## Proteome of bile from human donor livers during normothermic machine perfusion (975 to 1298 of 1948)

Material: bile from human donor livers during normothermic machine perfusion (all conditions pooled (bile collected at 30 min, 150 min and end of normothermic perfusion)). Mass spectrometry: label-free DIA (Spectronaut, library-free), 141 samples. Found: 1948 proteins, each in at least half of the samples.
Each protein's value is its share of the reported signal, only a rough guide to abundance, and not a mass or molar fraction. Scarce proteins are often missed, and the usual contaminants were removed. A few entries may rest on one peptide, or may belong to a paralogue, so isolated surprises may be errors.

975. FERMT2 — 58 ppm, detected in 136 of 141
976. TXNRD1 — 58 ppm, detected in 133 of 141
977. EEF1D — 58 ppm, detected in 133 of 141
978. AEBP1 — 58 ppm, detected in 126 of 141
979. STK24 — 58 ppm, detected in 107 of 141
980. XRCC5 — 58 ppm, detected in 134 of 141
981. TXNL1 — 58 ppm, detected in 139 of 141
982. PSMD11 — 57 ppm, detected in 130 of 141
983. YES1 — 57 ppm, detected in 131 of 141
984. DAD1 — 57 ppm, detected in 120 of 141
985. TTLL12 — 57 ppm, detected in 102 of 141
986. CISD2 — 57 ppm, detected in 73 of 141
987. UGT2B17 — 57 ppm, detected in 98 of 141
988. ARHGAP1 — 56 ppm, detected in 136 of 141
989. SNRPB/SNRPN — 56 ppm, detected in 122 of 141
990. RPL18 — 56 ppm, detected in 112 of 141
991. TUBA3C/TUBA3D — 56 ppm, detected in 108 of 141
992. PITHD1 — 56 ppm, detected in 131 of 141
993. APEX1 — 56 ppm, detected in 130 of 141
994. GSTM3 — 56 ppm, detected in 117 of 141
995. PSMB9 — 56 ppm, detected in 112 of 141
996. ECI1 — 56 ppm, detected in 91 of 141
997. ACLY — 55 ppm, detected in 137 of 141
998. AGRN — 54 ppm, detected in 132 of 141
999. UCHL3 — 54 ppm, detected in 95 of 141
1000. LANCL1 — 54 ppm, detected in 139 of 141
1001. ACO2 — 54 ppm, detected in 128 of 141
1002. IGHV3-15 — 54 ppm, detected in 112 of 141
1003. CALM1/CALM2/CALM3 — 54 ppm, detected in 114 of 141
1004. NUTF2 — 54 ppm, detected in 75 of 141
1005. HAO1 — 53 ppm, detected in 122 of 141
1006. ANKFY1 — 53 ppm, detected in 117 of 141
1007. CYFIP1 — 53 ppm, detected in 130 of 141
1008. VCAN — 53 ppm, detected in 110 of 141
1009. TFG — 53 ppm, detected in 119 of 141
1010. ATP5MF — 53 ppm, detected in 106 of 141
1011. RPS13 — 53 ppm, detected in 97 of 141
1012. EHHADH — 53 ppm, detected in 131 of 141
1013. BCAP31 — 53 ppm, detected in 116 of 141
1014. UQCRQ — 53 ppm, detected in 91 of 141
1015. ABCG5 — 52 ppm, detected in 104 of 141
1016. SUCLG1 — 52 ppm, detected in 89 of 141
1017. PLSCR4 — 52 ppm, detected in 116 of 141
1018. ARRDC1 — 52 ppm, detected in 114 of 141
1019. CBS — 51 ppm, detected in 132 of 141
1020. MAL2 — 51 ppm, detected in 115 of 141
1021. AIFM1 — 51 ppm, detected in 125 of 141
1022. FRMPD1 — 51 ppm, detected in 89 of 141
1023. HCFC1 — 50 ppm, detected in 99 of 141
1024. DECR1 — 50 ppm, detected in 124 of 141
1025. SYPL1 — 50 ppm, detected in 112 of 141
1026. LXN — 50 ppm, detected in 107 of 141
1027. CNP — 50 ppm, detected in 135 of 141
1028. MYO1C — 50 ppm, detected in 139 of 141
1029. MASP2 — 50 ppm, detected in 95 of 141
1030. DDAH2 — 50 ppm, detected in 120 of 141
1031. PACSIN2 — 50 ppm, detected in 104 of 141
1032. TAGLN2 — 49 ppm, detected in 132 of 141
1033. SFPQ — 49 ppm, detected in 128 of 141
1034. PSMD1 — 49 ppm, detected in 113 of 141
1035. OPLAH — 49 ppm, detected in 120 of 141
1036. LRBA — 49 ppm, detected in 88 of 141
1037. EPRS1 — 49 ppm, detected in 123 of 141
1038. USP15 — 49 ppm, detected in 105 of 141
1039. ACSS2 — 49 ppm, detected in 124 of 141
1040. PTGES3 — 49 ppm, detected in 106 of 141
1041. SHANK2 — 49 ppm, detected in 93 of 141
1042. GPLD1 — 48 ppm, detected in 129 of 141
1043. SERPINA10 — 48 ppm, detected in 135 of 141
1044. HNRNPA3 — 48 ppm, detected in 132 of 141
1045. EXOC2 — 48 ppm, detected in 71 of 141
1046. GFPT1 — 48 ppm, detected in 135 of 141
1047. SSBP1 — 48 ppm, detected in 98 of 141
1048. APOL1 — 48 ppm, detected in 130 of 141
1049. CKB — 48 ppm, detected in 119 of 141
1050. AOC3 — 48 ppm, detected in 108 of 141
1051. FURIN — 47 ppm, detected in 103 of 141
1052. CD44 — 47 ppm, detected in 117 of 141
1053. HNRNPF — 47 ppm, detected in 122 of 141
1054. UQCRC1 — 47 ppm, detected in 113 of 141
1055. COX6C — 47 ppm, detected in 94 of 141
1056. NNT — 47 ppm, detected in 111 of 141
1057. CRYM — 47 ppm, detected in 99 of 141
1058. LIPC — 47 ppm, detected in 119 of 141
1059. RPL11 — 46 ppm, detected in 120 of 141
1060. RBBP9 — 46 ppm, detected in 118 of 141
1061. ABAT — 46 ppm, detected in 131 of 141
1062. FAHD2A — 46 ppm, detected in 124 of 141
1063. RAB8A — 46 ppm, detected in 129 of 141
1064. PCMT1 — 46 ppm, detected in 118 of 141
1065. FN3KRP — 46 ppm, detected in 118 of 141
1066. SPTB — 46 ppm, detected in 134 of 141
1067. RPL26 — 46 ppm, detected in 74 of 141
1068. RPL8 — 46 ppm, detected in 114 of 141
1069. MAP2K2 — 46 ppm, detected in 122 of 141
1070. HSD17B10 — 45 ppm, detected in 127 of 141
1071. ART4 — 45 ppm, detected in 112 of 141
1072. CLEC3B — 45 ppm, detected in 92 of 141
1073. XPO1 — 45 ppm, detected in 122 of 141
1074. IDH2 — 45 ppm, detected in 111 of 141
1075. MVD — 45 ppm, detected in 129 of 141
1076. SLC2A2 — 45 ppm, detected in 114 of 141
1077. MYO6 — 45 ppm, detected in 111 of 141
1078. GGA2 — 45 ppm, detected in 71 of 141
1079. RPN2 — 44 ppm, detected in 102 of 141
1080. PSMF1 — 44 ppm, detected in 108 of 141
1081. TNXB — 44 ppm, detected in 136 of 141
1082. RHOA — 44 ppm, detected in 113 of 141
1083. CA3 — 44 ppm, detected in 125 of 141
1084. PSMD13 — 44 ppm, detected in 112 of 141
1085. SDCBP — 44 ppm, detected in 129 of 141
1086. HPRT1 — 44 ppm, detected in 138 of 141
1087. CTSL — 44 ppm, detected in 132 of 141
1088. OSBP — 44 ppm, detected in 130 of 141
1089. TPT1 — 44 ppm, detected in 115 of 141
1090. FETUB — 44 ppm, detected in 135 of 141
1091. BZW1 — 44 ppm, detected in 117 of 141
1092. NARS1 — 43 ppm, detected in 108 of 141
1093. RPL5 — 43 ppm, detected in 117 of 141
1094. PDCD6 — 43 ppm, detected in 108 of 141
1095. DNASE1L3 — 43 ppm, detected in 100 of 141
1096. TMOD2 — 43 ppm, detected in 74 of 141
1097. PGM3 — 43 ppm, detected in 130 of 141
1098. RAB35 — 43 ppm, detected in 106 of 141
1099. SNRPD3 — 43 ppm, detected in 126 of 141
1100. COMT — 43 ppm, detected in 114 of 141
1101. VASN — 43 ppm, detected in 134 of 141
1102. CPSF1 — 43 ppm, detected in 80 of 141
1103. SSB — 43 ppm, detected in 112 of 141
1104. RPL10 — 43 ppm, detected in 111 of 141
1105. RPS7 — 43 ppm, detected in 122 of 141
1106. PSMD3 — 43 ppm, detected in 114 of 141
1107. DNASE2 — 43 ppm, detected in 80 of 141
1108. PRKAR2A — 42 ppm, detected in 136 of 141
1109. TMEM43 — 42 ppm, detected in 102 of 141
1110. MAOA — 42 ppm, detected in 93 of 141
1111. PNPO — 42 ppm, detected in 115 of 141
1112. MMUT — 42 ppm, detected in 87 of 141
1113. RPS9 — 42 ppm, detected in 99 of 141
1114. RRAS — 42 ppm, detected in 112 of 141
1115. DDX1 — 42 ppm, detected in 111 of 141
1116. PRELP — 42 ppm, detected in 88 of 141
1117. PLPBP — 42 ppm, detected in 107 of 141
1118. LMNB1 — 42 ppm, detected in 107 of 141
1119. RPS10 — 42 ppm, detected in 112 of 141
1120. CTNND1 — 42 ppm, detected in 116 of 141
1121. IGLV1-40 — 41 ppm, detected in 125 of 141
1122. IGLV2-14 — 41 ppm, detected in 93 of 141
1123. SRSF2 — 41 ppm, detected in 89 of 141
1124. IGF2R — 41 ppm, detected in 131 of 141
1125. EIF2S3 — 41 ppm, detected in 136 of 141
1126. GSTK1 — 41 ppm, detected in 105 of 141
1127. P0DOX3, Immunoglobulin delta heavy chain — 41 ppm, detected in 106 of 141
1128. SDHA — 41 ppm, detected in 120 of 141
1129. PRKAR1A — 41 ppm, detected in 133 of 141
1130. XPO7 — 41 ppm, detected in 118 of 141
1131. XPNPEP2 — 41 ppm, detected in 92 of 141
1132. BROX — 41 ppm, detected in 113 of 141
1133. LACTB2 — 41 ppm, detected in 114 of 141
1134. AP1G1 — 40 ppm, detected in 112 of 141
1135. HPGD — 40 ppm, detected in 113 of 141
1136. DBI — 40 ppm, detected in 124 of 141
1137. MAT2B — 40 ppm, detected in 127 of 141
1138. RALA — 40 ppm, detected in 113 of 141
1139. ENTPD5 — 40 ppm, detected in 115 of 141
1140. GNA13 — 40 ppm, detected in 119 of 141
1141. HSPA9 — 40 ppm, detected in 135 of 141
1142. DDX3X — 40 ppm, detected in 110 of 141
1143. GGH — 40 ppm, detected in 123 of 141
1144. AP2A1 — 40 ppm, detected in 125 of 141
1145. GOLM1 — 40 ppm, detected in 110 of 141
1146. NHERF2 — 40 ppm, detected in 115 of 141
1147. PIP4K2A — 40 ppm, detected in 90 of 141
1148. SEC22B — 40 ppm, detected in 117 of 141
1149. NIT1 — 40 ppm, detected in 110 of 141
1150. TACSTD2 — 40 ppm, detected in 109 of 141
1151. SEC23A — 40 ppm, detected in 135 of 141
1152. FCGRT — 40 ppm, detected in 109 of 141
1153. ACP1 — 40 ppm, detected in 119 of 141
1154. NIBAN2 — 40 ppm, detected in 123 of 141
1155. GPRC5B — 40 ppm, detected in 117 of 141
1156. GMPPB — 40 ppm, detected in 127 of 141
1157. PGC — 40 ppm, detected in 110 of 141
1158. LASP1 — 39 ppm, detected in 130 of 141
1159. CS — 39 ppm, detected in 122 of 141
1160. STT3B — 39 ppm, detected in 101 of 141
1161. TXNDC17 — 39 ppm, detected in 115 of 141
1162. CARS1 — 39 ppm, detected in 96 of 141
1163. ATP5MG — 39 ppm, detected in 100 of 141
1164. UBE2L3 — 39 ppm, detected in 119 of 141
1165. NAXE — 39 ppm, detected in 118 of 141
1166. USO1 — 39 ppm, detected in 130 of 141
1167. SEPTIN7 — 39 ppm, detected in 135 of 141
1168. NUDT21 — 38 ppm, detected in 110 of 141
1169. HEBP2 — 38 ppm, detected in 108 of 141
1170. VAMP3 — 38 ppm, detected in 90 of 141
1171. RAB8B — 38 ppm, detected in 107 of 141
1172. SBDS — 38 ppm, detected in 100 of 141
1173. MOB1B/MOB1A — 38 ppm, detected in 95 of 141
1174. IGKV1-16 — 38 ppm, detected in 86 of 141
1175. SCARB2 — 38 ppm, detected in 94 of 141
1176. ALDH6A1 — 38 ppm, detected in 101 of 141
1177. CRYAB — 38 ppm, detected in 77 of 141
1178. OTC — 38 ppm, detected in 105 of 141
1179. DDX42 — 38 ppm, detected in 77 of 141
1180. SLC25A4 — 37 ppm, detected in 93 of 141
1181. TBC1D15 — 37 ppm, detected in 107 of 141
1182. DDX17 — 37 ppm, detected in 90 of 141
1183. DIAPH1 — 37 ppm, detected in 120 of 141
1184. PSMD6 — 37 ppm, detected in 128 of 141
1185. SCP2 — 37 ppm, detected in 124 of 141
1186. GNPAT — 37 ppm, detected in 71 of 141
1187. COPS6 — 37 ppm, detected in 106 of 141
1188. FUCA2 — 37 ppm, detected in 92 of 141
1189. ACAA1 — 37 ppm, detected in 132 of 141
1190. GATM — 36 ppm, detected in 135 of 141
1191. PCTP — 36 ppm, detected in 118 of 141
1192. ACADVL — 36 ppm, detected in 122 of 141
1193. GMPR2 — 36 ppm, detected in 119 of 141
1194. RPS3A — 36 ppm, detected in 110 of 141
1195. CLRN3 — 36 ppm, detected in 99 of 141
1196. PDXP — 36 ppm, detected in 122 of 141
1197. FBL — 36 ppm, detected in 109 of 141
1198. QARS1 — 36 ppm, detected in 125 of 141
1199. SNX2 — 36 ppm, detected in 117 of 141
1200. SUMO3 — 36 ppm, detected in 79 of 141
1201. RAB21 — 36 ppm, detected in 122 of 141
1202. EIF5 — 36 ppm, detected in 115 of 141
1203. DPYD — 36 ppm, detected in 118 of 141
1204. AP1B1 — 36 ppm, detected in 116 of 141
1205. ME1 — 36 ppm, detected in 116 of 141
1206. GALNT4 — 36 ppm, detected in 92 of 141
1207. KCTD12 — 36 ppm, detected in 117 of 141
1208. SPTBN2 — 36 ppm, detected in 99 of 141
1209. EIF3D — 35 ppm, detected in 93 of 141
1210. HP1BP3 — 35 ppm, detected in 97 of 141
1211. PPP1R7 — 35 ppm, detected in 118 of 141
1212. LGALS8 — 35 ppm, detected in 105 of 141
1213. ATP2A2 — 35 ppm, detected in 118 of 141
1214. GET3 — 35 ppm, detected in 121 of 141
1215. ETF1 — 35 ppm, detected in 125 of 141
1216. CD9 — 35 ppm, detected in 90 of 141
1217. LAMP2 — 35 ppm, detected in 114 of 141
1218. EIF4H — 35 ppm, detected in 77 of 141
1219. AK2 — 35 ppm, detected in 95 of 141
1220. BAIAP2L1 — 35 ppm, detected in 124 of 141
1221. RPS2 — 35 ppm, detected in 98 of 141
1222. STIP1 — 35 ppm, detected in 128 of 141
1223. GGCT — 35 ppm, detected in 124 of 141
1224. SLC6A19 — 35 ppm, detected in 89 of 141
1225. PLS1 — 34 ppm, detected in 132 of 141
1226. SETSIP/SET — 34 ppm, detected in 104 of 141
1227. PCYT2 — 34 ppm, detected in 131 of 141
1228. APMAP — 34 ppm, detected in 119 of 141
1229. PSMD2 — 34 ppm, detected in 125 of 141
1230. EIF3K — 34 ppm, detected in 77 of 141
1231. IDI1 — 34 ppm, detected in 120 of 141
1232. OLFML1 — 34 ppm, detected in 96 of 141
1233. CTSH — 34 ppm, detected in 132 of 141
1234. NDUFA13 — 34 ppm, detected in 86 of 141
1235. PAFAH1B1 — 34 ppm, detected in 123 of 141
1236. TLR2 — 34 ppm, detected in 97 of 141
1237. HNRNPR — 33 ppm, detected in 127 of 141
1238. S100A11 — 33 ppm, detected in 120 of 141
1239. ARMT1 — 33 ppm, detected in 104 of 141
1240. NACA — 33 ppm, detected in 117 of 141
1241. DBNL — 33 ppm, detected in 115 of 141
1242. HDHD2 — 33 ppm, detected in 109 of 141
1243. ACSL5 — 33 ppm, detected in 115 of 141
1244. CD81 — 33 ppm, detected in 110 of 141
1245. TUBB6 — 33 ppm, detected in 115 of 141
1246. PRDX4 — 33 ppm, detected in 117 of 141
1247. XPNPEP1 — 33 ppm, detected in 121 of 141
1248. LGALS2 — 33 ppm, detected in 83 of 141
1249. HLA-B — 33 ppm, detected in 111 of 141
1250. NDUFS2 — 33 ppm, detected in 97 of 141
1251. COPS8 — 33 ppm, detected in 90 of 141
1252. TFRC — 33 ppm, detected in 125 of 141
1253. PPP6C — 32 ppm, detected in 99 of 141
1254. SRSF3 — 32 ppm, detected in 106 of 141
1255. HMBS — 32 ppm, detected in 122 of 141
1256. EIF3C — 32 ppm, detected in 104 of 141
1257. PSMC5 — 32 ppm, detected in 117 of 141
1258. VAPA — 32 ppm, detected in 115 of 141
1259. ETFB — 32 ppm, detected in 104 of 141
1260. SEC31A — 32 ppm, detected in 118 of 141
1261. CNDP1 — 32 ppm, detected in 122 of 141
1262. AHSA1 — 32 ppm, detected in 109 of 141
1263. RPS18 — 32 ppm, detected in 130 of 141
1264. DHX9 — 32 ppm, detected in 120 of 141
1265. GLUL — 31 ppm, detected in 115 of 141
1266. CMAS — 31 ppm, detected in 94 of 141
1267. COL12A1 — 31 ppm, detected in 104 of 141
1268. EIF3B — 31 ppm, detected in 120 of 141
1269. RAB14 — 31 ppm, detected in 128 of 141
1270. PPCS — 31 ppm, detected in 129 of 141
1271. CPD — 31 ppm, detected in 117 of 141
1272. CDH1 — 31 ppm, detected in 134 of 141
1273. AP1M1 — 31 ppm, detected in 116 of 141
1274. CEACAM1 — 31 ppm, detected in 104 of 141
1275. SLC44A4 — 31 ppm, detected in 89 of 141
1276. DDX5 — 31 ppm, detected in 115 of 141
1277. CSRP1 — 31 ppm, detected in 115 of 141
1278. NUCB1 — 31 ppm, detected in 127 of 141
1279. ADGRL2 — 31 ppm, detected in 117 of 141
1280. EIF4G1 — 31 ppm, detected in 116 of 141
1281. OLFML3 — 31 ppm, detected in 93 of 141
1282. BRME1 — 31 ppm, detected in 76 of 141
1283. RTCB — 31 ppm, detected in 97 of 141
1284. COPS5 — 30 ppm, detected in 101 of 141
1285. COPZ1 — 30 ppm, detected in 80 of 141
1286. KYNU — 30 ppm, detected in 129 of 141
1287. SUCLG2 — 30 ppm, detected in 102 of 141
1288. AK3 — 30 ppm, detected in 83 of 141
1289. QNG1 — 30 ppm, detected in 103 of 141
1290. SMPDL3A — 30 ppm, detected in 100 of 141
1291. ATP11A — 30 ppm, detected in 88 of 141
1292. PARVA — 30 ppm, detected in 111 of 141
1293. NUDT5 — 30 ppm, detected in 130 of 141
1294. RUNDC3A — 30 ppm, detected in 77 of 141
1295. HNRNPM — 30 ppm, detected in 107 of 141
1296. GPC1 — 30 ppm, detected in 131 of 141
1297. PRKAA1 — 30 ppm, detected in 113 of 141
1298. BOLA2 — 30 ppm, detected in 100 of 141